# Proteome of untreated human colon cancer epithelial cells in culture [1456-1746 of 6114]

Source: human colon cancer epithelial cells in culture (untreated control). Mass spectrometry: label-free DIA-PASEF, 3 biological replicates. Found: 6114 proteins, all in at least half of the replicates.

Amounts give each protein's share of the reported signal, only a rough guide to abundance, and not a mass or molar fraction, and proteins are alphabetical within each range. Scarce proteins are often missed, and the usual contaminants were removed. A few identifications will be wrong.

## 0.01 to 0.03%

| gene name | protein id |
| --- | --- |
| AAGAB | Q6PD74 |
| AAMP | Q13685 |
| AATF | Q9NY61 |
| ABCF1 | Q8NE71 |
| ABHD14B | Q96IU4 |
| ACSL3 | O95573 |
| ACTL6A | O96019 |
| AFDN | P55196 |
| AIFM1 | O95831 |
| AK4 | P27144 |
| AKAP8 | O43823 |
| ALDH1B1 | P30837 |
| ALDH3A2 | P51648 |
| ANAPC7 | Q9UJX3 |
| ANKRD11 | Q6UB99 |
| AP2M1 | Q96CW1 |
| APEH | P13798 |
| ARHGAP29 | Q52LW3 |
| ARPC5 | O15511 |
| ATP1B3 | P54709 |
| ATP2A2 | P16615 |
| ATP2C1 | P98194 |
| B2M | P61769 |
| BAG3 | O95817 |
| BAIAP2 | Q9UQB8 |
| BCAS2 | O75934 |
| BOP1 | Q14137 |
| BRIX1 | Q8TDN6 |
| BROX | Q5VW32 |
| BTF3L4 | Q96K17 |
| BUD13 | Q9BRD0 |
| BUD31 | P41223 |
| BYSL | Q13895 |
| C12orf57 | Q99622 |
| CAB39 | Q9Y376 |
| CAVIN1 | Q6NZI2 |
| CCDC12 | Q8WUD4 |
| CCDC51 | Q96ER9 |
| CDC123 | O75794 |
| CDC5L | Q99459 |
| CDKN1A | P38936 |
| CETN2 | P41208 |
| CIAPIN1 | Q6FI81 |
| CKAP5 | Q14008 |
| CLNS1A | P54105 |
| CLU | P10909 |
| CLUH | O75153 |
| CNOT1 | A5YKK6 |
| CNPY3 | Q9BT09 |
| COPE | O14579 |
| COPS3 | Q9UNS2 |
| COPS5 | Q92905 |
| CPSF4 | O95639 |
| CREG1 | O75629 |
| CTNND1 | O60716 |
| CTSA | P10619 |
| CTSB | P07858 |
| CTU2 | Q2VPK5 |
| CUL4A | Q13619 |
| CYB5R3 | P00387 |
| CYC1 | P08574 |
| CZIB | Q9NWV4 |
| DAP3 | P51398 |
| DDX23 | Q9BUQ8 |
| DDX47 | Q9H0S4 |
| DECR1 | Q16698 |
| DNM2 | P50570 |
| DNPEP | Q9ULA0 |
| DSG2 | Q14126 |
| DYNC1LI1 | Q9Y6G9 |
| EBP | Q15125 |
| ECH1 | Q13011 |
| ECPAS | Q5VYK3 |
| ELP3 | Q9H9T3 |
| EML4 | Q9HC35 |
| ENOPH1 | Q9UHY7 |
| ESRP1 | Q6NXG1 |
| EXOSC9 | Q06265 |
| F11R | Q9Y624 |
| FLII | Q13045 |
| GABARAPL2 | P60520 |
| GALE | Q14376 |
| GATD3 | P0DPI2 |
| GCLC | P48506 |
| GCLM | P48507 |
| GGH | Q92820 |
| GID8 | Q9NWU2 |
| GLS | O94925 |
| GNB2 | P62879 |
| GNL1 | P36915 |
| GNPNAT1 | Q96EK6 |
| GRWD1 | Q9BQ67 |
| GTF2B | Q00403 |
| GTF2E1 | P29083 |
| GTF2F2 | P13984 |
| GTF3C5 | Q9Y5Q8 |
| GTSF1 | Q8WW33 |
| GYG1 | P46976 |
| HADH | Q16836 |
| HDAC2 | Q92769 |
| HEBP1 | Q9NRV9 |
| HIBADH | P31937 |
| HINT2 | Q9BX68 |
| HSPBP1 | Q9NZL4 |
| IARS2 | Q9NSE4 |
| IDH2 | P48735 |
| ITPA | Q9BY32 |
| ITPRID2 | P28290 |
| KIF2A | O00139 |
| KLC2 | Q9H0B6 |
| KPNA1 | P52294 |
| LACTB2 | Q53H82 |
| LAMTOR3 | Q9UHA4 |
| LEO1 | Q8WVC0 |
| LGALS3BP | Q08380 |
| LMAN2 | Q12907 |
| LRSAM1 | Q6UWE0 |
| LSM1 | O15116 |
| LTV1 | Q96GA3 |
| MAIP1 | Q8WWC4 |
| MAPK1 | P28482 |
| MARCKS | P29966 |
| MDC1 | Q14676 |
| METAP1 | P53582 |
| MGST1 | P10620 |
| MIPEP | Q99797 |
| MIX23 | Q4VC31 |
| MMAB | Q96EY8 |
| MOB4 | Q9Y3A3 |
| MPST | P25325 |
| MRGBP | Q9NV56 |
| MRPL11 | Q9Y3B7 |
| MRPL15 | Q9P015 |
| MRPL17 | Q9NRX2 |
| MRPL39 | Q9NYK5 |
| MRPL44 | Q9H9J2 |
| MRPL46 | Q9H2W6 |
| MRPL48 | Q96GC5 |
| MRPL9 | Q9BYD2 |
| MRPS31 | Q92665 |
| MRPS7 | Q9Y2R9 |
| MT-ATP8 | P03928 |
| MTA1 | Q13330 |
| MTA2 | O94776 |
| MTX2 | O75431 |
| MYCBP | Q99417 |
| MYO1B | O43795 |
| MYO1C | O00159 |
| MYO6 | Q9UM54 |
| NDUFS7 | O75251 |
| NDUFV1 | P49821 |
| NENF | Q9UMX5 |
| NFAT5 | O94916 |
| NFU1 | Q9UMS0 |
| NHLRC2 | Q8NBF2 |
| NOC2L | Q9Y3T9 |
| NPLOC4 | Q8TAT6 |
| NRDC | O43847 |
| NT5C2 | P49902 |
| NTMT1 | Q9BV86 |
| NUCB2 | P80303 |
| NUDCD1 | Q96RS6 |
| NUDCD2 | Q8WVJ2 |
| NUMA1 | Q14980 |
| NUP50 | Q9UKX7 |
| OGA | O60502 |
| OIP5 | O43482 |
| PAF1 | Q8N7H5 |
| PBDC1 | Q9BVG4 |
| PBRM1 | Q86U86 |
| PCMT1 | P22061 |
| PDCL3 | Q9H2J4 |
| PDXK | O00764 |
| PEF1 | Q9UBV8 |
| PELO | Q9BRX2 |
| PEX5 | P50542 |
| PFAS | O15067 |
| PFKL | P17858 |
| PGGT1B | P53609 |
| PIN1 | Q13526 |
| PITPNB | P48739 |
| PLS1 | Q14651 |
| PMM2 | O15305 |
| PMPCA | Q10713 |
| PNPO | Q9NVS9 |
| POLR2A | P24928 |
| POLR2E | P19388 |
| POP1 | Q99575 |
| PPAN | Q9NQ55 |
| PPP1R12A | O14974 |
| PPP4R1 | Q8TF05 |
| PQBP1 | O60828 |
| PRIM2 | P49643 |
| PRPF31 | Q8WWY3 |
| PRPSAP2 | O60256 |
| PRRC1 | Q96M27 |
| PRRC2C | Q9Y520 |
| PSMF1 | Q92530 |
| PSPH | P78330 |
| PTPN11 | Q06124 |
| PTRH2 | Q9Y3E5 |
| PXN | P49023 |
| RAB13 | P51153 |
| RABL6 | Q3YEC7 |
| RALA | P11233 |
| RALY | Q9UKM9 |
| RANBP3 | Q9H6Z4 |
| RBM12B | Q8IXT5 |
| RBM25 | P49756 |
| RECQL | P46063 |
| REEP5 | Q00765 |
| RNPEP | Q9H4A4 |
| RPN1 | P04843 |
| RRP1B | Q14684 |
| SAAL1 | Q96ER3 |
| SAE1 | Q9UBE0 |
| SAP30BP | Q9UHR5 |
| SART3 | Q15020 |
| SBNO1 | A3KN83 |
| SCRN1 | Q12765 |
| SCYL3 | Q8IZE3 |
| SDF2L1 | Q9HCN8 |
| SEC23A | Q15436 |
| SEC24C | P53992 |
| SEC31A | O94979 |
| SEPTIN10 | Q9P0V9 |
| SERPINB9 | P50453 |
| SH3BGRL | O75368 |
| SHTN1 | A0MZ66 |
| SLC25A11 | Q02978 |
| SMARCE1 | Q969G3 |
| SMC3 | Q9UQE7 |
| SMU1 | Q2TAY7 |
| SNRPA | P09012 |
| SPCS1 | Q9Y6A9 |
| SPCS3 | P61009 |
| SRA1 | Q9HD15 |
| SRPRA | P08240 |
| SVIL | O95425 |
| TACC3 | Q9Y6A5 |
| TACO1 | Q9BSH4 |
| TATDN1 | Q6P1N9 |
| TBL1XR1 | Q9BZK7 |
| TFAM | Q00059 |
| TFRC | P02786 |
| TJP1 | Q07157 |
| TJP2 | Q9UDY2 |
| TMEM70 | Q9BUB7 |
| TOR1A | O14656 |
| TRIM36 | Q9NQ86 |
| TRIP10 | Q15642 |
| TRIP12 | Q14669 |
| TRIR | Q9BQ61 |
| TRMT10C | Q7L0Y3 |
| TRNT1 | Q96Q11 |
| TTC1 | Q99614 |
| UAP1 | Q16222 |
| UBE2M | P61081 |
| UBE2O | Q9C0C9 |
| UBE2S | Q16763 |
| UBE2Z | Q9H832 |
| UBL5 | Q9BZL1 |
| UFD1 | Q92890 |
| USP11 | P51784 |
| USP3 | Q9Y6I4 |
| UTP3 | Q9NQZ2 |
| VPS33A | Q96AX1 |
| VRK1 | Q99986 |
| WASH6P | Q9NQA3 |
| WDR5 | P61964 |
| YARS2 | Q9Y2Z4 |
| YME1L1 | Q96TA2 |
| YTHDF3 | Q7Z739 |
| ZNF207 | O43670 |
| ZNF593 | O00488 |

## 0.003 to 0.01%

| symbol | protein id |
| --- | --- |
| CHERP | Q8IWX8 |
| COLGALT1 | Q8NBJ5 |
| DSP | P15924 |
| EIF1AD | Q8N9N8 |
| GEMIN5 | Q8TEQ6 |
| JADE3 | Q92613 |
| MRPL1 | Q9BYD6 |
| MRPL4 | Q9BYD3 |
| NOP10 | Q9NPE3 |
| OSTF1 | Q92882 |
| PPP1R13L | Q8WUF5 |
| PRRC2A | P48634 |
| RPAP3 | Q9H6T3 |
| RPL34 | P49207 |
| SEC13 | P55735 |
| WDR3 | Q9UNX4 |